tyrosine--tRNA ligase (LOC100806939), Glycine max

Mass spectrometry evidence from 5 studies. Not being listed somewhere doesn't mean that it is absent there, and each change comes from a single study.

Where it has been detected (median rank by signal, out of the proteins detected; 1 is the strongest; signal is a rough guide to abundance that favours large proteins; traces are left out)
* root | rank 960 of 5500 (1 study)
* alternative protein food | rank 970 of 4300 (1 study)
* radicle | rank 1200 of 3100 (1 study)
* seed | rank 1900 of 3500 (1 study)
* leaf | rank 3500 of 7200 (1 study)